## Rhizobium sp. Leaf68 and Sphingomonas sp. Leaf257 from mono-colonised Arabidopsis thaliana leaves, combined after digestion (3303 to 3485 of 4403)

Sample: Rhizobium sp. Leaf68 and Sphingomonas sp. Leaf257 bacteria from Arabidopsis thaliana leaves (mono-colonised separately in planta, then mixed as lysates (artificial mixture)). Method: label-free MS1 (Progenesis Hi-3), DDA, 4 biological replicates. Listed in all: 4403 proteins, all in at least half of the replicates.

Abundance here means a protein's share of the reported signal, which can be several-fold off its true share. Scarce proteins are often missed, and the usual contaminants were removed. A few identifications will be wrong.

{"id": "1736231.3.peg.163", "protein": "hypothetical protein", "matched_species": "Rhizobium sp. Leaf68", "abundance (ppm)": 8.6}
{"id": "1736231.3.peg.48", "protein": "2-hydroxychromene-2-carboxylate isomerase/DsbA-like thioredoxin domain", "matched_species": "Rhizobium sp. Leaf68", "abundance (ppm)": 8.6}
{"id": "1736231.3.peg.62", "protein": "Zinc ABC transporter, substrate-binding protein ZnuA", "matched_species": "Rhizobium sp. Leaf68", "abundance (ppm)": 8.6}
{"id": "1736231.3.peg.2655", "protein": "Periplasmic aromatic aldehyde oxidoreductase, iron-sulfur subunit YagT", "matched_species": "Rhizobium sp. Leaf68", "abundance (ppm)": 8.6}
{"id": "1736231.3.peg.1727", "protein": "Xanthine dehydrogenase iron-sulfur subunit (EC 1.17.1.4) / Xanthine dehydrogenase, FAD binding subunit (EC 1.17.1.4)", "matched_species": "Rhizobium sp. Leaf68", "abundance (ppm)": 8.5}
{"id": "1736309.3.peg.85", "protein": "D-3-phosphoglycerate dehydrogenase (EC 1.1.1.95)", "matched_species": "Sphingomonas sp. Leaf257", "abundance (ppm)": 8.5}
{"id": "1736309.3.peg.308", "protein": "hypothetical protein", "matched_species": "Sphingomonas sp. Leaf257", "abundance (ppm)": 8.5}
{"id": "1736231.3.peg.1313", "protein": "Glutamine amidotransferase, class I", "matched_species": "Rhizobium sp. Leaf68", "abundance (ppm)": 8.5}
{"id": "1736231.3.peg.2548", "protein": "hypothetical protein", "matched_species": "Rhizobium sp. Leaf68", "abundance (ppm)": 8.5}
{"id": "1736231.3.peg.4559", "protein": "hypothetical protein", "matched_species": "Rhizobium sp. Leaf68", "abundance (ppm)": 8.5}
{"id": "1736309.3.peg.325", "protein": "DNA topoisomerase IV subunit A (EC 5.99.1.3)", "matched_species": "Sphingomonas sp. Leaf257", "abundance (ppm)": 8.5}
{"id": "1736309.3.peg.1221", "protein": "MBL-fold metallo-hydrolase superfamily", "matched_species": "Sphingomonas sp. Leaf257", "abundance (ppm)": 8.5}
{"id": "1736231.3.peg.909", "protein": "hypothetical protein", "matched_species": "Rhizobium sp. Leaf68", "abundance (ppm)": 8.4}
{"id": "1736309.3.peg.4065", "protein": "CzcABC family efflux RND transporter, transmembrane protein", "matched_species": "Sphingomonas sp. Leaf257", "abundance (ppm)": 8.4}
{"id": "1736231.3.peg.987", "protein": "Hydrolase, haloacid dehalogenase-like family", "matched_species": "Rhizobium sp. Leaf68", "abundance (ppm)": 8.4}
{"id": "1736309.3.peg.3909", "protein": "Chromosome (plasmid) partitioning protein ParA", "matched_species": "Sphingomonas sp. Leaf257", "abundance (ppm)": 8.4}
{"id": "1736309.3.peg.2377", "protein": "Ribosome association toxin RatA", "matched_species": "Sphingomonas sp. Leaf257", "abundance (ppm)": 8.4}
{"id": "1736309.3.peg.1516", "protein": "Propionyl-CoA carboxylase carboxyl transferase subunit (EC 6.4.1.3)", "matched_species": "Sphingomonas sp. Leaf257", "abundance (ppm)": 8.3}
{"id": "1736309.3.peg.2520", "protein": "Uncharacterized ABC1 family protein XCC_1720", "matched_species": "Sphingomonas sp. Leaf257", "abundance (ppm)": 8.3}
{"id": "1736231.3.peg.1837", "protein": "Osmolarity sensor protein EnvZ (EC 2.7.3.-)", "matched_species": "Rhizobium sp. Leaf68", "abundance (ppm)": 8.3}
{"id": "1736231.3.peg.343", "protein": "L-amino acid ABC transporter (Glu/Asp/His/...), permease protein 2 AapM", "matched_species": "Rhizobium sp. Leaf68", "abundance (ppm)": 8.3}
{"id": "1736309.3.peg.2904", "protein": "hypothetical protein", "matched_species": "Sphingomonas sp. Leaf257", "abundance (ppm)": 8.3}
{"id": "1736231.3.peg.2388", "protein": "Macrolide-specific efflux protein MacA", "matched_species": "Rhizobium sp. Leaf68", "abundance (ppm)": 8.3}
{"id": "1736309.3.peg.1545", "protein": "hypothetical protein", "matched_species": "Sphingomonas sp. Leaf257", "abundance (ppm)": 8.3}
{"id": "1736309.3.peg.3962", "protein": "Porphobilinogen deaminase (EC 2.5.1.61)", "matched_species": "Sphingomonas sp. Leaf257", "abundance (ppm)": 8.2}
{"id": "1736231.3.peg.2382", "protein": "D-alanyl-D-alanine carboxypeptidase (EC 3.4.16.4)", "matched_species": "Rhizobium sp. Leaf68", "abundance (ppm)": 8.2}
{"id": "1736309.3.peg.397", "protein": "Dipeptidyl peptidase IV in 4-hydroxyproline catabolic gene cluster", "matched_species": "Sphingomonas sp. Leaf257", "abundance (ppm)": 8.2}
{"id": "1736309.3.peg.3392", "protein": "TonB-dependent receptor", "matched_species": "Sphingomonas sp. Leaf257", "abundance (ppm)": 8.2}
{"id": "1736231.3.peg.3865", "protein": "Precorrin-6Y C(5,15)-methyltransferase [decarboxylating] (EC 2.1.1.132)", "matched_species": "Rhizobium sp. Leaf68", "abundance (ppm)": 8.2}
{"id": "1736309.3.peg.477", "protein": "4-hydroxyproline epimerase (EC 5.1.1.8)", "matched_species": "Sphingomonas sp. Leaf257", "abundance (ppm)": 8.2}
{"id": "1736231.3.peg.2411", "protein": "hypothetical protein", "matched_species": "Rhizobium sp. Leaf68", "abundance (ppm)": 8.1}
{"id": "1736309.3.peg.1276", "protein": "hypothetical protein", "matched_species": "Sphingomonas sp. Leaf257", "abundance (ppm)": 8.1}
{"id": "1736231.3.peg.2116", "protein": "Oxidoreductase, short-chain dehydrogenase/reductase family", "matched_species": "Rhizobium sp. Leaf68", "abundance (ppm)": 8.1}
{"id": "1736231.3.peg.1883", "protein": "Methyl-accepting chemotaxis sensor/transducer protein", "matched_species": "Rhizobium sp. Leaf68", "abundance (ppm)": 8.1}
{"id": "1736231.3.peg.2437", "protein": "NAD-dependent formate dehydrogenase delta subunit", "matched_species": "Rhizobium sp. Leaf68", "abundance (ppm)": 8.1}
{"id": "1736231.3.peg.2730", "protein": "Fructosyl-amino acid oxidase (EC 1.5.3.-)", "matched_species": "Rhizobium sp. Leaf68", "abundance (ppm)": 8.1}
{"id": "1736231.3.peg.4480", "protein": "Na(+) H(+) antiporter subunit D", "matched_species": "Rhizobium sp. Leaf68", "abundance (ppm)": 8.1}
{"id": "1736309.3.peg.1000", "protein": "hypothetical protein", "matched_species": "Sphingomonas sp. Leaf257", "abundance (ppm)": 8.1}
{"id": "1736309.3.peg.3959", "protein": "hypothetical protein", "matched_species": "Sphingomonas sp. Leaf257", "abundance (ppm)": 8.1}
{"id": "1736309.3.peg.1812", "protein": "Uncharacterized protein YhiN", "matched_species": "Sphingomonas sp. Leaf257", "abundance (ppm)": 8.1}
{"id": "1736231.3.peg.904", "protein": "Phosphoglycerate mutase family (Rhiz)", "matched_species": "Rhizobium sp. Leaf68", "abundance (ppm)": 8.1}
{"id": "1736231.3.peg.4507", "protein": "TPR repeat, SEL1 subfamily", "matched_species": "Rhizobium sp. Leaf68", "abundance (ppm)": 8.1}
{"id": "1736309.3.peg.409", "protein": "hypothetical protein", "matched_species": "Sphingomonas sp. Leaf257", "abundance (ppm)": 8}
{"id": "1736309.3.peg.3252", "protein": "hypothetical protein", "matched_species": "Sphingomonas sp. Leaf257", "abundance (ppm)": 8}
{"id": "1736231.3.peg.947", "protein": "hypothetical protein", "matched_species": "Rhizobium sp. Leaf68", "abundance (ppm)": 8}
{"id": "1736231.3.peg.2450", "protein": "dNTP triphosphohydrolase, broad substrate specificity", "matched_species": "Rhizobium sp. Leaf68", "abundance (ppm)": 8}
{"id": "1736309.3.peg.1489", "protein": "ADP-ribose pyrophosphatase (EC 3.6.1.13)", "matched_species": "Sphingomonas sp. Leaf257", "abundance (ppm)": 7.9}
{"id": "1736309.3.peg.759", "protein": "hypothetical protein", "matched_species": "Sphingomonas sp. Leaf257", "abundance (ppm)": 7.9}
{"id": "1736309.3.peg.1380", "protein": "hypothetical protein", "matched_species": "Sphingomonas sp. Leaf257", "abundance (ppm)": 7.9}
{"id": "1736231.3.peg.1377", "protein": "hypothetical protein", "matched_species": "Rhizobium sp. Leaf68", "abundance (ppm)": 7.9}
{"id": "1736231.3.peg.3774", "protein": "hypothetical protein", "matched_species": "Rhizobium sp. Leaf68", "abundance (ppm)": 7.9}
{"id": "1736231.3.peg.543", "protein": "Transcriptional regulator, GntR family", "matched_species": "Rhizobium sp. Leaf68", "abundance (ppm)": 7.9}
{"id": "1736309.3.peg.4154", "protein": "Integration host factor beta subunit", "matched_species": "Sphingomonas sp. Leaf257", "abundance (ppm)": 7.9}
{"id": "1736309.3.peg.847", "protein": "Isochorismate pyruvate-lyase (EC 4.2.99.21)", "matched_species": "Sphingomonas sp. Leaf257", "abundance (ppm)": 7.9}
{"id": "1736309.3.peg.2819", "protein": "Phytoene synthase (EC 2.5.1.32)", "matched_species": "Sphingomonas sp. Leaf257", "abundance (ppm)": 7.9}
{"id": "1736231.3.peg.1950", "protein": "FIG001385: N-acetylmuramoyl-L-alanine amidase (EC 3.5.1.28)", "matched_species": "Rhizobium sp. Leaf68", "abundance (ppm)": 7.9}
{"id": "1736309.3.peg.3912", "protein": "tRNA-5-carboxymethylaminomethyl-2-thiouridine(34) synthesis protein MnmE", "matched_species": "Sphingomonas sp. Leaf257", "abundance (ppm)": 7.9}
{"id": "1736309.3.peg.2338", "protein": "tRNA pseudouridine(38-40) synthase (EC 5.4.99.12)", "matched_species": "Sphingomonas sp. Leaf257", "abundance (ppm)": 7.8}
{"id": "1736231.3.peg.4277", "protein": "Glucosamine kinase GpsK (EC 2.7.1.8)", "matched_species": "Rhizobium sp. Leaf68", "abundance (ppm)": 7.8}
{"id": "1736309.3.peg.1401", "protein": "hypothetical protein", "matched_species": "Sphingomonas sp. Leaf257", "abundance (ppm)": 7.8}
{"id": "1736231.3.peg.4551", "protein": "putative oxidoreductase, nitronate monooxygenase family", "matched_species": "Rhizobium sp. Leaf68", "abundance (ppm)": 7.8}
{"id": "1736231.3.peg.1041", "protein": "Exopolyphosphatase (EC 3.6.1.11)", "matched_species": "Rhizobium sp. Leaf68", "abundance (ppm)": 7.8}
{"id": "1736309.3.peg.752", "protein": "Lysine decarboxylase family", "matched_species": "Sphingomonas sp. Leaf257", "abundance (ppm)": 7.8}
{"id": "1736231.3.peg.916", "protein": "1-deoxy-D-xylulose 5-phosphate synthase (EC 2.2.1.7)", "matched_species": "Rhizobium sp. Leaf68", "abundance (ppm)": 7.7}
{"id": "1736309.3.peg.2822", "protein": "ATP-dependent DNA helicase RecQ", "matched_species": "Sphingomonas sp. Leaf257", "abundance (ppm)": 7.7}
{"id": "1736309.3.peg.1294", "protein": "TonB-dependent receptor", "matched_species": "Sphingomonas sp. Leaf257", "abundance (ppm)": 7.7}
{"id": "1736231.3.peg.3947", "protein": "hypothetical protein", "matched_species": "Rhizobium sp. Leaf68", "abundance (ppm)": 7.7}
{"id": "1736231.3.peg.4110", "protein": "hypothetical protein", "matched_species": "Rhizobium sp. Leaf68", "abundance (ppm)": 7.7}
{"id": "1736231.3.peg.2765", "protein": "L-rhamnose isomerase (EC 5.3.1.14)", "matched_species": "Rhizobium sp. Leaf68", "abundance (ppm)": 7.7}
{"id": "1736309.3.peg.2053", "protein": "Oxidoreductase, short-chain dehydrogenase/reductase family", "matched_species": "Sphingomonas sp. Leaf257", "abundance (ppm)": 7.7}
{"id": "1736309.3.peg.800", "protein": "Response regulator", "matched_species": "Sphingomonas sp. Leaf257", "abundance (ppm)": 7.7}
{"id": "1736309.3.peg.12", "protein": "hypothetical protein", "matched_species": "Sphingomonas sp. Leaf257", "abundance (ppm)": 7.7}
{"id": "1736231.3.peg.3738", "protein": "ABC transporter, ATP-binding protein", "matched_species": "Rhizobium sp. Leaf68", "abundance (ppm)": 7.6}
{"id": "1736231.3.peg.6", "protein": "ABC transporter, substrate-binding protein (cluster 5, nickel/peptides/opines)", "matched_species": "Rhizobium sp. Leaf68", "abundance (ppm)": 7.6}
{"id": "1736309.3.peg.482", "protein": "Ferrous-iron efflux pump FieF", "matched_species": "Sphingomonas sp. Leaf257", "abundance (ppm)": 7.6}
{"id": "1736309.3.peg.2989", "protein": "Ferrous iron transporter FeoB", "matched_species": "Sphingomonas sp. Leaf257", "abundance (ppm)": 7.6}
{"id": "1736309.3.peg.1063", "protein": "hypothetical protein", "matched_species": "Sphingomonas sp. Leaf257", "abundance (ppm)": 7.6}
{"id": "1736231.3.peg.236", "protein": "putative membrane protein", "matched_species": "Rhizobium sp. Leaf68", "abundance (ppm)": 7.6}
{"id": "1736231.3.peg.1864", "protein": "GDP-L-fucose synthetase (EC 1.1.1.271)", "matched_species": "Rhizobium sp. Leaf68", "abundance (ppm)": 7.6}
{"id": "1736231.3.peg.4246", "protein": "D-lactate dehydrogenase (EC 1.1.1.28)", "matched_species": "Rhizobium sp. Leaf68", "abundance (ppm)": 7.5}
{"id": "1736231.3.peg.3869", "protein": "Precorrin-8X methylmutase (EC 5.4.99.61)", "matched_species": "Rhizobium sp. Leaf68", "abundance (ppm)": 7.5}
{"id": "1736231.3.peg.4550", "protein": "hypothetical protein", "matched_species": "Rhizobium sp. Leaf68", "abundance (ppm)": 7.5}
{"id": "1736309.3.peg.2560", "protein": "Predicted D-glucarate or D-galactorate regulator, GntR family", "matched_species": "Sphingomonas sp. Leaf257", "abundance (ppm)": 7.5}
{"id": "1736231.3.peg.4203", "protein": "", "matched_species": "Rhizobium sp. Leaf68", "abundance (ppm)": 7.5}
{"id": "1736231.3.peg.1259", "protein": "Membrane fusion component of MSF-type tripartite multidrug efflux system", "matched_species": "Rhizobium sp. Leaf68", "abundance (ppm)": 7.5}
{"id": "1736309.3.peg.256", "protein": "hypothetical protein", "matched_species": "Sphingomonas sp. Leaf257", "abundance (ppm)": 7.4}
{"id": "1736231.3.peg.2849", "protein": "Beta-carotene ketolase", "matched_species": "Rhizobium sp. Leaf68", "abundance (ppm)": 7.4}
{"id": "1736231.3.peg.4632", "protein": "Two-component system sensor histidine kinase", "matched_species": "Rhizobium sp. Leaf68", "abundance (ppm)": 7.4}
{"id": "1736231.3.peg.4177", "protein": "Sensor protein BasS/PmrB (activates BasR/PmrA)", "matched_species": "Rhizobium sp. Leaf68", "abundance (ppm)": 7.4}
{"id": "1736231.3.peg.4460", "protein": "UDP-galactopyranose mutase (EC 5.4.99.9)", "matched_species": "Rhizobium sp. Leaf68", "abundance (ppm)": 7.4}
{"id": "1736231.3.peg.3265", "protein": "Malto-oligosyltrehalose trehalohydrolase (EC 3.2.1.141)", "matched_species": "Rhizobium sp. Leaf68", "abundance (ppm)": 7.4}
{"id": "1736231.3.peg.980", "protein": "hypothetical protein", "matched_species": "Rhizobium sp. Leaf68", "abundance (ppm)": 7.4}
{"id": "1736309.3.peg.775", "protein": "Two-component system sensor histidine kinase", "matched_species": "Sphingomonas sp. Leaf257", "abundance (ppm)": 7.3}
{"id": "1736309.3.peg.3440", "protein": "Protein translocase membrane subunit SecG", "matched_species": "Sphingomonas sp. Leaf257", "abundance (ppm)": 7.3}
{"id": "1736309.3.peg.4265", "protein": "5-oxoprolinase (EC 3.5.2.9), HyuA-like domain / 5-oxoprolinase (EC 3.5.2.9), HyuB-like domain", "matched_species": "Sphingomonas sp. Leaf257", "abundance (ppm)": 7.3}
{"id": "1736309.3.peg.3953", "protein": "Zn-dependent dipeptidase-like protein", "matched_species": "Sphingomonas sp. Leaf257", "abundance (ppm)": 7.3}
{"id": "1736231.3.peg.1810", "protein": "hypothetical protein", "matched_species": "Rhizobium sp. Leaf68", "abundance (ppm)": 7.3}
{"id": "1736231.3.peg.1129", "protein": "Large-conductance mechanosensitive channel", "matched_species": "Rhizobium sp. Leaf68", "abundance (ppm)": 7.3}
{"id": "1736231.3.peg.181", "protein": "2-C-methyl-D-erythritol 4-phosphate cytidylyltransferase (EC 2.7.7.60) / 2-C-methyl-D-erythritol 2,4-cyclodiphosphate synthase (EC 4.6.1.12)", "matched_species": "Rhizobium sp. Leaf68", "abundance (ppm)": 7.3}
{"id": "1736309.3.peg.786", "protein": "Branched-chain alpha-keto acid dehydrogenase, E1 component, beta subunit (EC 1.2.4.4)", "matched_species": "Sphingomonas sp. Leaf257", "abundance (ppm)": 7.3}
{"id": "1736309.3.peg.1887", "protein": "hypothetical protein", "matched_species": "Sphingomonas sp. Leaf257", "abundance (ppm)": 7.2}
{"id": "1736309.3.peg.2782", "protein": "sigma-54 dependent DNA-binding response regulator", "matched_species": "Sphingomonas sp. Leaf257", "abundance (ppm)": 7.2}
{"id": "1736231.3.peg.3824", "protein": "Gamma-glutamyl phosphate reductase (EC 1.2.1.41)", "matched_species": "Rhizobium sp. Leaf68", "abundance (ppm)": 7.2}
{"id": "1736231.3.peg.4250", "protein": "Cupin domain-containing protein", "matched_species": "Rhizobium sp. Leaf68", "abundance (ppm)": 7.2}
{"id": "1736309.3.peg.1867", "protein": "UDP-N-acetylenolpyruvoylglucosamine reductase (EC 1.3.1.98)", "matched_species": "Sphingomonas sp. Leaf257", "abundance (ppm)": 7.2}
{"id": "1736309.3.peg.3742", "protein": "Beta-mannosidase (EC 3.2.1.25)", "matched_species": "Sphingomonas sp. Leaf257", "abundance (ppm)": 7.2}
{"id": "1736309.3.peg.2902", "protein": "hypothetical protein", "matched_species": "Sphingomonas sp. Leaf257", "abundance (ppm)": 7.2}
{"id": "1736231.3.peg.1191", "protein": "Mobilization protein MobA @ Conjugal transfer protein TraA", "matched_species": "Rhizobium sp. Leaf68", "abundance (ppm)": 7.2}
{"id": "1736309.3.peg.3816", "protein": "hypothetical protein", "matched_species": "Sphingomonas sp. Leaf257", "abundance (ppm)": 7.2}
{"id": "1736231.3.peg.4076", "protein": "Similar to CDP-glucose 4,6-dehydratase (EC 4.2.1.45)", "matched_species": "Rhizobium sp. Leaf68", "abundance (ppm)": 7.2}
{"id": "1736309.3.peg.970", "protein": "hypothetical protein", "matched_species": "Sphingomonas sp. Leaf257", "abundance (ppm)": 7.2}
{"id": "1736231.3.peg.1940", "protein": "Transcriptional regulator, ArsR family / Methyltransferase fusion", "matched_species": "Rhizobium sp. Leaf68", "abundance (ppm)": 7.1}
{"id": "1736231.3.peg.3631", "protein": "Molybdenum ABC transporter ATP-binding protein ModC", "matched_species": "Rhizobium sp. Leaf68", "abundance (ppm)": 7.1}
{"id": "1736231.3.peg.579", "protein": "DNA repair protein RadA", "matched_species": "Rhizobium sp. Leaf68", "abundance (ppm)": 7.1}
{"id": "1736231.3.peg.2535", "protein": "Glutamate/aspartate ABC transporter, substrate-binding protein GltI (TC 3.A.1.3.4)", "matched_species": "Rhizobium sp. Leaf68", "abundance (ppm)": 7.1}
{"id": "1736231.3.peg.4445", "protein": "Oxidoreductase, short-chain dehydrogenase/reductase family", "matched_species": "Rhizobium sp. Leaf68", "abundance (ppm)": 7.1}
{"id": "1736309.3.peg.1083", "protein": "hypothetical protein", "matched_species": "Sphingomonas sp. Leaf257", "abundance (ppm)": 7.1}
{"id": "1736231.3.peg.4391", "protein": "L-cystine ABC transporter, permease protein TcyB", "matched_species": "Rhizobium sp. Leaf68", "abundance (ppm)": 7.1}
{"id": "1736231.3.peg.4314", "protein": "HNH endonuclease family protein", "matched_species": "Rhizobium sp. Leaf68", "abundance (ppm)": 7.1}
{"id": "1736309.3.peg.3804", "protein": "Tol-Pal system-associated acyl-CoA thioesterase", "matched_species": "Sphingomonas sp. Leaf257", "abundance (ppm)": 7.1}
{"id": "1736309.3.peg.186", "protein": "LSU ribosomal protein L27p", "matched_species": "Sphingomonas sp. Leaf257", "abundance (ppm)": 7.1}
{"id": "1736231.3.peg.2304", "protein": "Transcription-repair coupling factor", "matched_species": "Rhizobium sp. Leaf68", "abundance (ppm)": 7.1}
{"id": "1736231.3.peg.1295", "protein": "hypothetical protein", "matched_species": "Rhizobium sp. Leaf68", "abundance (ppm)": 7.1}
{"id": "1736309.3.peg.2361", "protein": "hypothetical protein", "matched_species": "Sphingomonas sp. Leaf257", "abundance (ppm)": 7}
{"id": "1736231.3.peg.102", "protein": "hypothetical protein", "matched_species": "Rhizobium sp. Leaf68", "abundance (ppm)": 7}
{"id": "1736309.3.peg.526", "protein": "Oxidoreductase, short-chain dehydrogenase/reductase family", "matched_species": "Sphingomonas sp. Leaf257", "abundance (ppm)": 7}
{"id": "1736309.3.peg.3671", "protein": "hypothetical protein", "matched_species": "Sphingomonas sp. Leaf257", "abundance (ppm)": 7}
{"id": "1736231.3.peg.310", "protein": "Methylenetetrahydrofolate--tRNA-(uracil-5-)-methyltransferase TrmFO (EC 2.1.1.74)", "matched_species": "Rhizobium sp. Leaf68", "abundance (ppm)": 6.9}
{"id": "1736231.3.peg.3468", "protein": "16S rRNA (cytidine(1402)-2'-O)-methyltransferase (EC 2.1.1.198)", "matched_species": "Rhizobium sp. Leaf68", "abundance (ppm)": 6.9}
{"id": "1736231.3.peg.461", "protein": "Bacterial sugar transferase", "matched_species": "Rhizobium sp. Leaf68", "abundance (ppm)": 6.9}
{"id": "1736309.3.peg.2746", "protein": "hypothetical protein", "matched_species": "Sphingomonas sp. Leaf257", "abundance (ppm)": 6.9}
{"id": "1736309.3.peg.2762", "protein": "hypothetical protein", "matched_species": "Sphingomonas sp. Leaf257", "abundance (ppm)": 6.9}
{"id": "1736231.3.peg.3493", "protein": "Ribonucleotide reductase of class Ib (aerobic), alpha subunit (EC 1.17.4.1)", "matched_species": "Rhizobium sp. Leaf68", "abundance (ppm)": 6.9}
{"id": "1736231.3.peg.457", "protein": "Heme A synthase, cytochrome oxidase biogenesis protein Cox15-CtaA", "matched_species": "Rhizobium sp. Leaf68", "abundance (ppm)": 6.9}
{"id": "1736231.3.peg.825", "protein": "Choline dehydrogenase (EC 1.1.99.1)", "matched_species": "Rhizobium sp. Leaf68", "abundance (ppm)": 6.9}
{"id": "1736231.3.peg.2922", "protein": "T6SS AAA+ chaperone ClpV (TssH)", "matched_species": "Rhizobium sp. Leaf68", "abundance (ppm)": 6.9}
{"id": "1736231.3.peg.2202", "protein": "hypothetical protein", "matched_species": "Rhizobium sp. Leaf68", "abundance (ppm)": 6.9}
{"id": "1736309.3.peg.3417", "protein": "Proline dipeptidase", "matched_species": "Sphingomonas sp. Leaf257", "abundance (ppm)": 6.9}
{"id": "1736309.3.peg.3036", "protein": "hypothetical protein", "matched_species": "Sphingomonas sp. Leaf257", "abundance (ppm)": 6.9}
{"id": "1736231.3.peg.3148", "protein": "Predicted nucleoside ABC transporter, ATP-binding component", "matched_species": "Rhizobium sp. Leaf68", "abundance (ppm)": 6.8}
{"id": "1736309.3.peg.2788", "protein": "Dihydropteroate synthase (EC 2.5.1.15)", "matched_species": "Sphingomonas sp. Leaf257", "abundance (ppm)": 6.8}
{"id": "1736231.3.peg.3141", "protein": "membrane c-type cytochrome cy", "matched_species": "Rhizobium sp. Leaf68", "abundance (ppm)": 6.8}
{"id": "1736309.3.peg.975", "protein": "TonB-dependent receptor", "matched_species": "Sphingomonas sp. Leaf257", "abundance (ppm)": 6.8}
{"id": "1736231.3.peg.3544", "protein": "Hydroxyethylthiazole kinase (EC 2.7.1.50)", "matched_species": "Rhizobium sp. Leaf68", "abundance (ppm)": 6.8}
{"id": "1736231.3.peg.1487", "protein": "TPR domain protein", "matched_species": "Rhizobium sp. Leaf68", "abundance (ppm)": 6.8}
{"id": "1736231.3.peg.2380", "protein": "hypothetical protein", "matched_species": "Rhizobium sp. Leaf68", "abundance (ppm)": 6.8}
{"id": "1736309.3.peg.858", "protein": "hypothetical protein", "matched_species": "Sphingomonas sp. Leaf257", "abundance (ppm)": 6.8}
{"id": "1736309.3.peg.1919", "protein": "5,10-methylenetetrahydrofolate reductase (EC 1.5.1.20)", "matched_species": "Sphingomonas sp. Leaf257", "abundance (ppm)": 6.7}
{"id": "1736231.3.peg.3351", "protein": "ABC transporter, ATP-binding protein (cluster 5, nickel/peptides/opines)", "matched_species": "Rhizobium sp. Leaf68", "abundance (ppm)": 6.7}
{"id": "1736309.3.peg.1413", "protein": "Chaperone", "matched_species": "Sphingomonas sp. Leaf257", "abundance (ppm)": 6.7}
{"id": "1736231.3.peg.2216", "protein": "Cyclic pyranopterin monophosphate synthase (EC 4.6.1.17)", "matched_species": "Rhizobium sp. Leaf68", "abundance (ppm)": 6.7}
{"id": "1736231.3.peg.2701", "protein": "3-hydroxyacyl-CoA dehydrogenase (EC 1.1.1.35) @ 17hydroxysteroid dehydrogenase type 10 (HSD10)-like", "matched_species": "Rhizobium sp. Leaf68", "abundance (ppm)": 6.7}
{"id": "1736309.3.peg.2996", "protein": "Cyclohexadienyl dehydrogenase (EC 1.3.1.12)(EC 1.3.1.43)", "matched_species": "Sphingomonas sp. Leaf257", "abundance (ppm)": 6.7}
{"id": "1736231.3.peg.4548", "protein": "Phosphate regulon sensor protein PhoR (SphS) (EC 2.7.13.3)", "matched_species": "Rhizobium sp. Leaf68", "abundance (ppm)": 6.7}
{"id": "1736231.3.peg.3252", "protein": "Iron-responsive repressor RirA", "matched_species": "Rhizobium sp. Leaf68", "abundance (ppm)": 6.7}
{"id": "1736231.3.peg.671", "protein": "hypothetical protein", "matched_species": "Rhizobium sp. Leaf68", "abundance (ppm)": 6.7}
{"id": "1736309.3.peg.3170", "protein": "hypothetical protein", "matched_species": "Sphingomonas sp. Leaf257", "abundance (ppm)": 6.7}
{"id": "1736231.3.peg.1613", "protein": "gamma-aminobutyric acid ABC transporter, ATP-binding protein 2", "matched_species": "Rhizobium sp. Leaf68", "abundance (ppm)": 6.7}
{"id": "1736309.3.peg.3779", "protein": "hypothetical protein", "matched_species": "Sphingomonas sp. Leaf257", "abundance (ppm)": 6.7}
{"id": "1736231.3.peg.2998", "protein": "DNA translocase FtsK", "matched_species": "Rhizobium sp. Leaf68", "abundance (ppm)": 6.7}
{"id": "1736231.3.peg.1763", "protein": "Glyoxalase family protein", "matched_species": "Rhizobium sp. Leaf68", "abundance (ppm)": 6.7}
{"id": "1736231.3.peg.177", "protein": "Nitrogen regulation protein NtrY (EC 2.7.3.-)", "matched_species": "Rhizobium sp. Leaf68", "abundance (ppm)": 6.7}
{"id": "1736231.3.peg.1646", "protein": "HlyD family secretion protein", "matched_species": "Rhizobium sp. Leaf68", "abundance (ppm)": 6.7}
{"id": "1736231.3.peg.3964", "protein": "Biotin sulfoxide reductase", "matched_species": "Rhizobium sp. Leaf68", "abundance (ppm)": 6.7}
{"id": "1736231.3.peg.2438", "protein": "Uncharacterized MFS-type transporter", "matched_species": "Rhizobium sp. Leaf68", "abundance (ppm)": 6.7}
{"id": "1736309.3.peg.1640", "protein": "hypothetical protein", "matched_species": "Sphingomonas sp. Leaf257", "abundance (ppm)": 6.6}
{"id": "1736231.3.peg.3674", "protein": "Inner membrane component of TAM transport system", "matched_species": "Rhizobium sp. Leaf68", "abundance (ppm)": 6.6}
{"id": "1736231.3.peg.732", "protein": "L-amino acid N-acyltransferase MnaT", "matched_species": "Rhizobium sp. Leaf68", "abundance (ppm)": 6.6}
{"id": "1736309.3.peg.3470", "protein": "hypothetical protein", "matched_species": "Sphingomonas sp. Leaf257", "abundance (ppm)": 6.6}
{"id": "1736231.3.peg.2639", "protein": "Oxidoreductase", "matched_species": "Rhizobium sp. Leaf68", "abundance (ppm)": 6.6}
{"id": "1736309.3.peg.1060", "protein": "hypothetical protein", "matched_species": "Sphingomonas sp. Leaf257", "abundance (ppm)": 6.6}
{"id": "1736231.3.peg.1402", "protein": "Bacteriophage FIG00948527: hypothetical protein", "matched_species": "Rhizobium sp. Leaf68", "abundance (ppm)": 6.6}
{"id": "1736231.3.peg.3498", "protein": "Cobalt ABC transporter, ATP-binding protein CbtL", "matched_species": "Rhizobium sp. Leaf68", "abundance (ppm)": 6.6}
{"id": "1736231.3.peg.3329", "protein": "Peptidase M20D, amidohydrolase", "matched_species": "Rhizobium sp. Leaf68", "abundance (ppm)": 6.6}
{"id": "1736309.3.peg.97", "protein": "hypothetical protein", "matched_species": "Sphingomonas sp. Leaf257", "abundance (ppm)": 6.6}
{"id": "1736309.3.peg.1741", "protein": "hypothetical protein", "matched_species": "Sphingomonas sp. Leaf257", "abundance (ppm)": 6.5}
{"id": "1736231.3.peg.3160", "protein": "Mll3428 protein", "matched_species": "Rhizobium sp. Leaf68", "abundance (ppm)": 6.5}
{"id": "1736309.3.peg.2455", "protein": "Two-component system sensor histidine kinase", "matched_species": "Sphingomonas sp. Leaf257", "abundance (ppm)": 6.5}
{"id": "1736309.3.peg.2754", "protein": "hypothetical protein", "matched_species": "Sphingomonas sp. Leaf257", "abundance (ppm)": 6.5}
{"id": "1736309.3.peg.3894", "protein": "Carbohydrate-selective porin OprB", "matched_species": "Sphingomonas sp. Leaf257", "abundance (ppm)": 6.5}
{"id": "1736231.3.peg.275", "protein": "Sulfate permease", "matched_species": "Rhizobium sp. Leaf68", "abundance (ppm)": 6.5}
{"id": "1736309.3.peg.1279", "protein": "hypothetical protein", "matched_species": "Sphingomonas sp. Leaf257", "abundance (ppm)": 6.5}
{"id": "1736231.3.peg.2324", "protein": "L-asparaginase (EC 3.5.1.1)", "matched_species": "Rhizobium sp. Leaf68", "abundance (ppm)": 6.5}